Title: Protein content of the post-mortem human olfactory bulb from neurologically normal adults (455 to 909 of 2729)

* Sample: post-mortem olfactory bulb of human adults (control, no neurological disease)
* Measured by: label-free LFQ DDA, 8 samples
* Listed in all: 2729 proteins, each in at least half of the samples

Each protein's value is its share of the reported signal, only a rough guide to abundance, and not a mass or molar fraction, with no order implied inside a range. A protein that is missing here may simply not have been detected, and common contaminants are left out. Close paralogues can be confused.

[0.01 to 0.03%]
Gene	Accession	Description
A2M	P01023	Alpha-2-macroglobulin
ABHD10	Q9NUJ1	Palmitoyl-protein thioesterase ABHD10, mitochondrial
ABLIM1	F8W8M4	Actin-binding LIM protein 1
ABR	Q12979	Active breakpoint cluster region-related protein
ACADVL	P49748	Very long-chain specific acyl-CoA dehydrogenase, mitochondrial
ACAT2	Q9BWD1	Acetyl-CoA acetyltransferase, cytosolic
ACLY	P53396	ATP-citrate synthase
ACO1	P21399	Cytoplasmic aconitate hydratase
ACOT1	Q86TX2	Acyl-coenzyme A thioesterase 1
ACSS1	Q9NUB1	Acetyl-coenzyme A synthetase 2-like, mitochondrial
ACTR1B	P42025	Beta-centractin
ACTR2	P61160	Actin-related protein 2
ACYP2	P14621	Acylphosphatase-2
AHCYL2	Q96HN2	Adenosylhomocysteinase 3
AK3	Q9UIJ7	GTP:AMP phosphotransferase AK3, mitochondrial
AK4	P27144	Adenylate kinase 4, mitochondrial
AKAP12	Q02952	A-kinase anchor protein 12
AKR1C3	P42330	Aldo-keto reductase family 1 member C3
ALAD	P13716	Delta-aminolevulinic acid dehydratase
ANKFY1	Q9P2R3	Rabankyrin-5
ANXA11	P50995	Annexin A11
ANXA4	P09525	Annexin A4
ANXA7	P20073	Annexin A7
AP1B1	Q10567	AP-1 complex subunit beta-1
AP2M1	Q96CW1	AP-2 complex subunit mu
AP3B2	Q13367	AP-3 complex subunit beta-2
APEH	P13798	Acylamino-acid-releasing enzyme
APEX1	P27695	DNA repair nuclease/redox regulator APEX1
APMAP	Q9HDC9	Adipocyte plasma membrane-associated protein
APOA1	P02647	Apolipoprotein A-I
APOD	P05090	Apolipoprotein D
APOE	P02649	Apolipoprotein E
AQP1	P29972	Aquaporin-1
ARHGAP1	Q07960	Rho GTPase-activating protein 1
ARL3	P36405	ADP-ribosylation factor-like protein 3
ARL8A	Q96BM9	ADP-ribosylation factor-like protein 8A
ARPC1A	E9PF58	Actin related protein 2/3 complex subunit 1A
ARPC3	O15145	Actin-related protein 2/3 complex subunit 3
ARPC4	P59998	Actin-related protein 2/3 complex subunit 4
ASAH1	Q13510	Acid ceramidase
ASRGL1	Q7L266	Isoaspartyl peptidase/L-asparaginase
ASS1	P00966	Argininosuccinate synthase
ATP1A1	P05023	Sodium/potassium-transporting ATPase subunit alpha-1
ATP1A2	P50993	Sodium/potassium-transporting ATPase subunit alpha-2
ATP1B2	P14415	Sodium/potassium-transporting ATPase subunit beta-2
ATP5F1D	P30049	ATP synthase F(1) complex subunit delta, mitochondrial
ATP6V0A1	Q93050	V-type proton ATPase 116 kDa subunit a 1
ATP6V1C1	P21283	V-type proton ATPase subunit C 1
ATP6V1D	Q9Y5K8	V-type proton ATPase subunit D
BDH2	Q9BUT1	Dehydrogenase/reductase SDR family member 6
BGN	P21810	Biglycan
BLVRA	P53004	Biliverdin reductase A
C1QBP	Q07021	Complement component 1 Q subcomponent-binding protein, mitochondrial
C3	P01024	Complement C3
CACNA2D1	P54289	Voltage-dependent calcium channel subunit alpha-2/delta-1
CACYBP	Q9HB71	Calcyclin-binding protein
CADM1	Q9BY67	Cell adhesion molecule 1
CADM2	Q8N3J6	Cell adhesion molecule 2
CADM3	Q8N126	Cell adhesion molecule 3
CADPS	Q9ULU8	Calcium-dependent secretion activator 1
CAMKV	E7ETR1	CaM kinase-like vesicle-associated protein
CAP2	P40123	Adenylyl cyclase-associated protein 2
CAPG	P40121	Macrophage-capping protein
CAPNS1	P04632	Calpain small subunit 1
CAPZA1	P52907	F-actin-capping protein subunit alpha-1
CAT	P04040	Catalase
CBR3	O75828	Carbonyl reductase [NADPH] 3
CD44	P16070	CD44 antigen
CD59	P13987	CD59 glycoprotein
CD9	P21926	CD9 antigen
CDC42	P60953	Cell division control protein 42 homolog
CDK5	Q00535	Cyclin-dependent kinase 5
CEND1	Q8N111	Cell cycle exit and neuronal differentiation protein 1
CFL2	Q9Y281	Cofilin-2
CISD1	Q9NZ45	CDGSH iron-sulfur domain-containing protein 1
CLIC1	O00299	Chloride intracellular channel protein 1
CLIC4	Q9Y696	Chloride intracellular channel protein 4
CLIP2	Q9UDT6	CAP-Gly domain-containing linker protein 2
CLTA	P09496	Clathrin light chain A
CLTB	P09497	Clathrin light chain B
CLU	P10909	Clusterin
CMBL	Q96DG6	Carboxymethylenebutenolidase homolog
CMPK1	P30085	UMP-CMP kinase
CNN3	Q15417	Calponin-3
CNTNAP1	P78357	Contactin-associated protein 1
COL6A2	P12110	Collagen alpha-2(VI) chain
COPS2	P61201	COP9 signalosome complex subunit 2
COPS4	Q9BT78	COP9 signalosome complex subunit 4
COPS6	Q7L5N1	COP9 signalosome complex subunit 6
CORO1B	Q9BR76	Coronin-1B
CORO2B	Q9UQ03	Coronin-2B
COX4I1	P13073	Cytochrome c oxidase subunit 4 isoform 1, mitochondrial
CPNE3	O75131	Copine-3
CRABP1	P29762	Cellular retinoic acid-binding protein 1
CRIP2	P52943	Cysteine-rich protein 2
CSE1L	P55060	Exportin-2
CSNK2A1/CSNK2A3	P68400	Casein kinase II subunit alpha
CTBP1	Q13363	C-terminal-binding protein 1
CTNNA1	P35221	Catenin alpha-1
CTNND2	Q9UQB3	Catenin delta-2
CYB5R1	Q9UHQ9	NADH-cytochrome b5 reductase 1
CYB5R3	P00387	NADH-cytochrome b5 reductase 3
CYC1	P08574	Cytochrome c1, heme protein, mitochondrial
CYFIP2	Q96F07	Cytoplasmic FMR1-interacting protein 2
CYRIB	Q9NUQ9	CYFIP-related Rac1 interactor B
DBNL	Q9UJU6	Drebrin-like protein
DCLK2	Q8N568	Serine/threonine-protein kinase DCLK2
DCXR	Q7Z4W1	L-xylulose reductase
DDAH2	O95865	Putative hydrolase DDAH2
DDB1	Q16531	DNA damage-binding protein 1
DDT/DDTL	P30046	D-dopachrome decarboxylase
DDX1	Q92499	ATP-dependent RNA helicase DDX1
DDX17	Q92841	Probable ATP-dependent RNA helicase DDX17
DDX3X	A0A2R8Y5G6	ATP-dependent RNA helicase DDX3X
DECR1	Q16698	2,4-dienoyl-CoA reductase [(3E)-enoyl-CoA-producing], mitochondrial
DGLUCY	Q7Z3D6	D-glutamate cyclase, mitochondrial
DHX9	Q08211	ATP-dependent RNA helicase A
DLG4	P78352	Disks large homolog 4
DLST	P36957	Dihydrolipoyllysine-residue succinyltransferase component of 2-oxoglutarate dehydrogenase complex, mitochondrial
DNAJC5	Q9H3Z4	DnaJ homolog subfamily C member 5
DNM2	P50570	Dynamin-2
DNM3	Q9UQ16	Dynamin-3
DPP6	P42658	A-type potassium channel modulatory protein DPP6
DSTN	P60981	Destrin
DTNA	Q9Y4J8	Dystrobrevin alpha
DYNC1I2	Q13409	Cytoplasmic dynein 1 intermediate chain 2
DYNC1LI2	O43237	Cytoplasmic dynein 1 light intermediate chain 2
DYNLL2	Q96FJ2	Dynein light chain 2, cytoplasmic
ECH1	Q13011	Delta(3,5)-Delta(2,4)-dienoyl-CoA isomerase, mitochondrial
EHD3	Q9NZN3	EH domain-containing protein 3
EIF5A/EIF5AL1	P63241	Eukaryotic translation initiation factor 5A-1
ENOPH1	Q9UHY7	Enolase-phosphatase E1
EPHX1	P07099	Epoxide hydrolase 1
EPRS1	P07814	Bifunctional glutamate/proline--tRNA ligase
ERLIN2	O94905	Erlin-2
ETFB	P38117	Electron transfer flavoprotein subunit beta
EXOC3	O60645	Exocyst complex component 3
FABP3	P05413	Fatty acid-binding protein, heart
FARP1	Q9Y4F1	FERM, ARHGEF and pleckstrin domain-containing protein 1
FARSB	Q9NSD9	Phenylalanine--tRNA ligase beta subunit
FDPS	P14324	Farnesyl pyrophosphate synthase
FERMT2	Q96AC1	Fermitin family homolog 2
FKBP4	Q02790	Peptidyl-prolyl cis-trans isomerase FKBP4
FLNC	Q14315	Filamin-C
FLOT1	O75955	Flotillin-1
G6PD	P11413	Glucose-6-phosphate 1-dehydrogenase
GAD2	Q05329	Glutamate decarboxylase 2
GARS1	P41250	Glycine--tRNA ligase
GDAP1	Q8TB36	Ganglioside-induced differentiation-associated protein 1
GET3	O43681	ATPase GET3
GJA1	P17302	Gap junction alpha-1 protein
GMFB	P60983	Glia maturation factor beta
GNA11	P29992	Guanine nucleotide-binding protein subunit alpha-11
GNA13	Q14344	Guanine nucleotide-binding protein subunit alpha-13
GNAI1	P63096	Guanine nucleotide-binding protein G(i) subunit alpha-1
GNAQ	P50148	Guanine nucleotide-binding protein G(q) subunit alpha
GNAS	P63092	Guanine nucleotide-binding protein G(s) subunit alpha isoforms short
GNAZ	P19086	Guanine nucleotide-binding protein G(z) subunit alpha
GNPDA1	P46926	Glucosamine-6-phosphate deaminase 1
GPHN	Q9NQX3	Gephyrin
GPM6B	B7Z613	Glycoprotein M6B
GPX1	P07203	Glutathione peroxidase 1
GPX4	P36969	Phospholipid hydroperoxide glutathione peroxidase GPX4
GRB2	P62993	Growth factor receptor-bound protein 2
GSR	P00390	Glutathione reductase, mitochondrial
GSS	P48637	Glutathione synthetase
GSTM1	P09488	Glutathione S-transferase Mu 1
GSTM4	Q03013	Glutathione S-transferase Mu 4
GUK1	Q16774	Guanylate kinase
H2AZ2/H2AZ1	Q71UI9	Histone H2A.V
H2BC13/H2BC14/H2BC15/…	Q99880	Histone H2B type 1-L
H4C1	P62805	Histone H4
HAGH	Q16775	Hydroxyacylglutathione hydrolase, mitochondrial
HAPLN1	P10915	Hyaluronan and proteoglycan link protein 1
HBD	P02042	Hemoglobin subunit delta
HDHD2	Q9H0R4	Haloacid dehalogenase-like hydrolase domain-containing protein 2
HEBP1	Q9NRV9	Heme-binding protein 1
HEBP2	Q9Y5Z4	Heme-binding protein 2
HIBCH	Q6NVY1	3-hydroxyisobutyryl-CoA hydrolase, mitochondrial
HNRNPA0	Q13151	Heterogeneous nuclear ribonucleoprotein A0
HNRNPDL	O14979	Heterogeneous nuclear ribonucleoprotein D-like
HNRNPH1	P31943	Heterogeneous nuclear ribonucleoprotein H
HNRNPH3	P31942	Heterogeneous nuclear ribonucleoprotein H3
HNRNPM	P52272	Heterogeneous nuclear ribonucleoprotein M
HNRNPR	O43390	Heterogeneous nuclear ribonucleoprotein R
HNRNPUL2	Q1KMD3	Heterogeneous nuclear ribonucleoprotein U-like protein 2
HP/HPR	P00738	Haptoglobin
HPCAL4	Q9UM19	Hippocalcin-like protein 4
HRAS	P01112	GTPase HRas
HSD17B4	P51659	Peroxisomal multifunctional enzyme type 2
HSDL2	Q6YN16	Hydroxysteroid dehydrogenase-like protein 2
HSPA4L	O95757	Heat shock 70 kDa protein 4L
HYOU1	Q9Y4L1	Hypoxia up-regulated protein 1
ICAM5	Q9UMF0	Intercellular adhesion molecule 5
IDH1	O75874	Isocitrate dehydrogenase [NADP] cytoplasmic
IDH3B	O43837	Isocitrate dehydrogenase [NAD] subunit beta, mitochondrial
IDH3G	P51553	Isocitrate dehydrogenase [NAD] subunit gamma, mitochondrial
IGHA1	P01876	Immunoglobulin heavy constant alpha 1
IGKC	P01834	Immunoglobulin kappa constant
IGLL5/IGLC1	B9A064	Immunoglobulin lambda-like polypeptide 5
IGSF8	Q969P0	Immunoglobulin superfamily member 8
ILF2	Q12905	Interleukin enhancer-binding factor 2
ILF3	Q12906	Interleukin enhancer-binding factor 3
IMPA1	P29218	Inositol monophosphatase 1
IPO7	O95373	Importin-7
IVD	P26440	Isovaleryl-CoA dehydrogenase, mitochondrial
KCTD12	Q96CX2	BTB/POZ domain-containing protein KCTD12
KHSRP	Q92945	Far upstream element-binding protein 2
KIF5B	P33176	Kinesin-1 heavy chain
KLC1	Q07866	Kinesin light chain 1
KTN1	Q86UP2	Kinectin
L1CAM	P32004	Neural cell adhesion molecule L1
LAMB2	P55268	Laminin subunit beta-2
LAMC1	P11047	Laminin subunit gamma-1
LANCL2	Q9NS86	LanC-like protein 2
LASP1	Q14847	LIM and SH3 domain protein 1
LCP1	P13796	Plastin-2
LGALS3	P17931	Galectin-3
LIN7A	O14910	Protein lin-7 homolog A
LLGL1	Q15334	Lethal(2) giant larvae protein homolog 1
LMNB1	P20700	Lamin-B1
LONP1	P36776	Lon protease homolog, mitochondrial
LRPPRC	P42704	Leucine-rich PPR motif-containing protein, mitochondrial
LRRC47	Q8N1G4	Leucine-rich repeat-containing protein 47
LSAMP	Q13449	Limbic system-associated membrane protein
LTA4H	P09960	Leukotriene A-4 hydrolase
MAN2C1	Q9NTJ4	Alpha-mannosidase 2C1
MAOA	P21397	Amine oxidase [flavin-containing] A
MAP1LC3A	Q9H492	Microtubule-associated protein 1 light chain 3 alpha
MAP2K1	Q02750	Dual specificity mitogen-activated protein kinase kinase 1
MAP2K2	P36507	Dual specificity mitogen-activated protein kinase kinase 2
MAP4	P27816	Microtubule-associated protein 4
MAPK3	P27361	Mitogen-activated protein kinase 3
MAPRE1	Q15691	Microtubule-associated protein RP/EB family member 1
MAPRE3	Q9UPY8	Microtubule-associated protein RP/EB family member 3
MAT2A	P31153	S-adenosylmethionine synthase isoform type-2
ME1	P48163	NADP-dependent malic enzyme
ME3	Q16798	NADP-dependent malic enzyme, mitochondrial
MOB4	Q9Y3A3	MOB-like protein phocein
MPI	P34949	Mannose-6-phosphate isomerase
MPP2	Q14168	MAGUK p55 subfamily member 2
MT-CO2	P00403	Cytochrome c oxidase subunit 2
MTCH2	Q9Y6C9	Mitochondrial carrier homolog 2
MVP	Q14764	Major vault protein
MYH10	P35580	Myosin-10
MYH14	Q7Z406	Myosin-14
MYL6	P60660	Myosin light polypeptide 6
MYL9	P24844	Myosin regulatory light polypeptide 9
NADK2	Q4G0N4	NAD kinase 2, mitochondrial
NAGK	Q9UJ70	N-acetyl-D-glucosamine kinase
NAMPT	P43490	Nicotinamide phosphoribosyltransferase
NAP1L1	P55209	Nucleosome assembly protein 1-like 1
NAP1L4	Q99733	Nucleosome assembly protein 1-like 4
NAPG	Q99747	Gamma-soluble NSF attachment protein
NARS1	O43776	Asparagine--tRNA ligase, cytoplasmic
NAXD	Q8IW45	ATP-dependent (S)-NAD(P)H-hydrate dehydratase
NAXE	Q8NCW5	NAD(P)H-hydrate epimerase
NCKAP1	Q9Y2A7	Nck-associated protein 1
NCL	P19338	Nucleolin
NDRG1	Q92597	Protein NDRG1
NDUFA10	O95299	NADH dehydrogenase [ubiquinone] 1 alpha subcomplex subunit 10, mitochondrial
NDUFA5	Q16718	NADH dehydrogenase [ubiquinone] 1 alpha subcomplex subunit 5
NDUFA8	P51970	NADH dehydrogenase [ubiquinone] 1 alpha subcomplex subunit 8
NDUFAF2	Q8N183	NADH dehydrogenase [ubiquinone] 1 alpha subcomplex assembly factor 2
NDUFB10	O96000	NADH dehydrogenase [ubiquinone] 1 beta subcomplex subunit 10
NDUFS2	O75306	NADH dehydrogenase [ubiquinone] iron-sulfur protein 2, mitochondrial
NDUFV2	P19404	NADH dehydrogenase [ubiquinone] flavoprotein 2, mitochondrial
NEFH	P12036	Neurofilament heavy polypeptide
NID1	P14543	Nidogen-1
NIPSNAP1	Q9BPW8	Protein NipSnap homolog 1
NIPSNAP2	O75323	Protein NipSnap homolog 2
NIPSNAP3A	Q9UFN0	Protein NipSnap homolog 3A
NIT2	Q9NQR4	Omega-amidase NIT2
NNT	Q13423	NAD(P) transhydrogenase, mitochondrial
NONO	Q15233	Non-POU domain-containing octamer-binding protein
NPM1	P06748	Nucleophosmin
NPTN	Q9Y639	Neuroplastin
NSFL1C	Q9UNZ2	NSFL1 cofactor p47
NTM	Q9P121	Neurotrimin
OLA1	Q9NTK5	Obg-like ATPase 1
OMP	P47874	Olfactory marker protein
ORM1	P02763	Alpha-1-acid glycoprotein 1
OXR1	Q8N573	Oxidation resistance protein 1
PA2G4	Q9UQ80	Proliferation-associated protein 2G4
PABPC1	P11940	Polyadenylate-binding protein 1
PAFAH1B3	Q15102	Platelet-activating factor acetylhydrolase IB subunit alpha1
PAK1	Q13153	Serine/threonine-protein kinase PAK 1
PALM	O75781	Paralemmin-1
PBXIP1	Q96AQ6	Pre-B-cell leukemia transcription factor-interacting protein 1
PCYOX1	Q9UHG3	Prenylcysteine oxidase 1
PDCD6	O75340	Programmed cell death protein 6
PDE1B	Q01064	Dual specificity calcium/calmodulin-dependent 3',5'-cyclic nucleotide phosphodiesterase 1B
PDIA6	Q15084	Protein disulfide-isomerase A6
PDXP	Q96GD0	Chronophin
PEPD	P12955	Xaa-Pro dipeptidase
PFKFB2	O60825	6-phosphofructo-2-kinase/fructose-2,6-bisphosphatase 2
PFN2	G5E9Q6	Profilin
PGM2	Q96G03	Phosphopentomutase
PGM2L1	Q6PCE3	Glucose 1,6-bisphosphate synthase
PGM3	O95394	Phosphoacetylglucosamine mutase
PGRMC1	O00264	Membrane-associated progesterone receptor component 1
PHPT1	Q9NRX4	14 kDa phosphohistidine phosphatase
PHYHIPL	Q96FC7	Phytanoyl-CoA hydroxylase-interacting protein-like
PITHD1	Q9GZP4	PITH domain-containing protein 1
PITPNA	Q00169	Phosphatidylinositol transfer protein alpha isoform
PLCB1	Q9NQ66	1-phosphatidylinositol 4,5-bisphosphate phosphodiesterase beta-1
PLIN3	O60664	Perilipin-3
PNP	P00491	Purine nucleoside phosphorylase
PNPO	Q9NVS9	Pyridoxine-5'-phosphate oxidase
PON2	Q15165	Serum paraoxonase/arylesterase 2
PPIB	P23284	Peptidyl-prolyl cis-trans isomerase B
PPP2R2A	P63151	Serine/threonine-protein phosphatase 2A 55 kDa regulatory subunit B alpha isoform
PPT1	P50897	Palmitoyl-protein thioesterase 1
PRELP	P51888	Prolargin
PREP	P48147	Prolyl endopeptidase
PRKACB	P22694	cAMP-dependent protein kinase catalytic subunit beta
PRKAR1A	P10644	cAMP-dependent protein kinase type I-alpha regulatory subunit
PRKAR2A	P13861	cAMP-dependent protein kinase type II-alpha regulatory subunit
PRKAR2B	P31323	cAMP-dependent protein kinase type II-beta regulatory subunit
PRKCSH	P14314	Glucosidase 2 subunit beta
PRNP	P04156	Major prion protein
PSAP	P07602	Prosaposin
PSMA1	P25786	Proteasome subunit alpha type-1
PSMA2	P25787	Proteasome subunit alpha type-2
PSMA4	P25789	Proteasome subunit alpha type-4
PSMA5	P28066	Proteasome subunit alpha type-5
PSMA6	P60900	Proteasome subunit alpha type-6
PSMA7	O14818	Proteasome subunit alpha type-7
PSMB3	P49720	Proteasome subunit beta type-3
PSMC2	P35998	26S proteasome regulatory subunit 7
PSMC3	P17980	26S proteasome regulatory subunit 6A
PSMC4	P43686	26S proteasome regulatory subunit 6B
PSMC5	P62195	26S proteasome regulatory subunit 8
PSMD1	Q99460	26S proteasome non-ATPase regulatory subunit 1
PSMD11	O00231	26S proteasome non-ATPase regulatory subunit 11
PSMD13	Q9UNM6	26S proteasome non-ATPase regulatory subunit 13
PSMD2	Q13200	26S proteasome non-ATPase regulatory subunit 2
PSME1	Q06323	Proteasome activator complex subunit 1
PSME2	Q9UL46	Proteasome activator complex subunit 2
PTGDS	P41222	Prostaglandin-H2 D-isomerase
PTGES3	Q15185	Prostaglandin E synthase 3
PTGR1	Q14914	Prostaglandin reductase 1
PTPA	Q15257	Serine/threonine-protein phosphatase 2A activator
PTPN11	Q06124	Tyrosine-protein phosphatase non-receptor type 11
RAB11B/RAB11A	Q15907	Ras-related protein Rab-11B
RAB14	P61106	Ras-related protein Rab-14
RAB1B	Q9H0U4	Ras-related protein Rab-1B
RAB2A	P61019	Ras-related protein Rab-2A
RAB5C	P51148	Ras-related protein Rab-5C
RAD23B	P54727	UV excision repair protein RAD23 homolog B
RAP1B/RAP1BL	P61224	Ras-related protein Rap-1b
RBM14	Q96PK6	RNA-binding protein 14
RBMX	P38159	RNA-binding motif protein, X chromosome
RDX	P35241	Radixin
RMDN3	Q96TC7	Regulator of microtubule dynamics protein 3
RPLP0/RPLP0P6	P05388	Large ribosomal subunit protein uL10
RPS12	P25398	Small ribosomal subunit protein eS12
RPS3	P23396	Small ribosomal subunit protein uS3
RTCB	Q9Y3I0	RNA-splicing ligase RtcB homolog
RTN3	O95197	Reticulon-3
RUFY3	Q7L099	Protein RUFY3
RUVBL1	Q9Y265	RuvB-like 1
RUVBL2	Q9Y230	RuvB-like 2
S100A1	P23297	Protein S100-A1
S100B	P04271	Protein S100-B
SARS1	P49591	Serine--tRNA ligase, cytoplasmic
SDHB	P21912	Succinate dehydrogenase [ubiquinone] iron-sulfur subunit, mitochondrial
SEC14L2	O76054	SEC14-like protein 2
SEPTIN6	Q14141	Septin-6
SERPINB1	P30740	Leukocyte elastase inhibitor
SERPINB6	P35237	Serpin B6
SET/SETSIP	Q01105	Protein SET
SFXN3	Q9BWM7	Sideroflexin-3
SH3BGRL	O75368	Adapter SH3BGRL
SH3GLB2	Q9NR46	Endophilin-B2
SIRT2	Q8IXJ6	NAD-dependent protein deacetylase sirtuin-2
SLC25A11	Q02978	Mitochondrial 2-oxoglutarate/malate carrier protein
SLC25A22	Q9H936	Mitochondrial glutamate carrier 1
SLC25A3	Q00325	Solute carrier family 25 member 3
SLC25A4	P12235	ADP/ATP translocase 1
SLC25A5	P05141	ADP/ATP translocase 2
SLC4A4	Q9Y6R1	Electrogenic sodium bicarbonate cotransporter 1
SNCB	Q16143	Beta-synuclein
SNCG	O76070	Gamma-synuclein
SORBS1	Q9BX66	Sorbin and SH3 domain-containing protein 1
SORD	Q00796	Sorbitol dehydrogenase
SRSF1	Q07955	Serine/arginine-rich splicing factor 1
SSB	P05455	Lupus La protein
SSBP1	Q04837	Single-stranded DNA-binding protein, mitochondrial
STAT1	P42224	Signal transducer and activator of transcription 1-alpha/beta
STMN1	P16949	Stathmin
STOM	P27105	Stomatin
STRAP	Q9Y3F4	Serine-threonine kinase receptor-associated protein
SUCLG1	P53597	Succinate--CoA ligase [ADP/GDP-forming] subunit alpha, mitochondrial
SUGT1	Q9Y2Z0	Protein SGT1 homolog
SYNJ1	O43426	Synaptojanin-1
SYNM	O15061	Synemin
SYP	P08247	Synaptophysin
TBCB	Q99426	Tubulin-folding cofactor B
TINAGL1	Q9GZM7	Tubulointerstitial nephritis antigen-like
TJP2	Q9UDY2	Tight junction protein 2
TNC	P24821	Tenascin
TOMM70	O94826	Mitochondrial import receptor subunit TOM70
TPM1	F5H7S3	Tropomyosin 1
TPM4	P67936	Tropomyosin alpha-4 chain
TPT1	P13693	Translationally-controlled tumor protein
TRIM2	Q9C040	Tripartite motif-containing protein 2
TSN	Q15631	Translin
TST	Q16762	Thiosulfate sulfurtransferase
TUBA8	Q9NY65	Tubulin alpha-8 chain
TXN	P10599	Thioredoxin
TXNL1	O43396	Thioredoxin-like protein 1
TXNRD1	Q16881	Thioredoxin reductase 1, cytoplasmic
UBE2L3/UBE2L5	P68036	Ubiquitin-conjugating enzyme E2 L3
UBE2V2	Q15819	Ubiquitin-conjugating enzyme E2 variant 2
UQCRB	P14927	Cytochrome b-c1 complex subunit 7
USP14	P54578	Ubiquitin carboxyl-terminal hydrolase 14
VAPA	Q9P0L0	Vesicle-associated membrane protein-associated protein A
VAT1L	Q9HCJ6	Synaptic vesicle membrane protein VAT-1 homolog-like
VPS13C	Q709C8	Intermembrane lipid transfer protein VPS13C
VPS29	Q9UBQ0	Vacuolar protein sorting-associated protein 29
XPNPEP1	Q9NQW7	Xaa-Pro aminopeptidase 1
XPO1	O14980	Exportin-1
YARS1	P54577	Tyrosine--tRNA ligase, cytoplasmic

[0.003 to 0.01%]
Gene name	Protein id	Name
ATP5MG	O75964	ATP synthase F(0) complex subunit g, mitochondrial
ATXN10	Q9UBB4	Ataxin-10
B2M	P61769	Beta-2-microglobulin
CDH2	P19022	Cadherin-2
COX6B1	P14854	Cytochrome c oxidase subunit 6B1
DNAJA2	O60884	DnaJ homolog subfamily A member 2
DYNC1LI1	Q9Y6G9	Cytoplasmic dynein 1 light intermediate chain 1
EEF1B2	P24534	Elongation factor 1-beta
EEF1D	E9PRY8	Elongation factor 1-delta
EIF4H	Q15056	Eukaryotic translation initiation factor 4H
FARSA	Q9Y285	Phenylalanine--tRNA ligase alpha subunit
GATM	P50440	Glycine amidinotransferase, mitochondrial
HAPLN2	Q9GZV7	Hyaluronan and proteoglycan link protein 2
HPCAL1	P37235	Hippocalcin-like protein 1
HSPG2	P98160	Basement membrane-specific heparan sulfate proteoglycan core protein
KIF5C	O60282	Kinesin heavy chain isoform 5C
MCCC2	Q9HCC0	Methylcrotonoyl-CoA carboxylase beta chain, mitochondrial
MOG	Q16653	Myelin-oligodendrocyte glycoprotein
NDUFA13	Q9P0J0	NADH dehydrogenase [ubiquinone] 1 alpha subcomplex subunit 13
PANK4	Q9NVE7	4'-phosphopantetheine phosphatase
PDE2A	O00408	cGMP-dependent 3',5'-cyclic phosphodiesterase
PIN1	Q13526	Peptidyl-prolyl cis-trans isomerase NIMA-interacting 1
PPM1E	Q8WY54	Protein phosphatase 1E
PRODH	O43272	Proline dehydrogenase 1, mitochondrial
PSMB1	P20618	Proteasome subunit beta type-1
RBP1	P09455	Retinol-binding protein 1
RPL12	P30050	Large ribosomal subunit protein uL11
SLC44A2	Q8IWA5	Choline transporter-like protein 2
SND1	Q7KZF4	Staphylococcal nuclease domain-containing protein 1
TOM1L2	Q6ZVM7	TOM1-like protein 2
TRAP1	Q12931	Heat shock protein 75 kDa, mitochondrial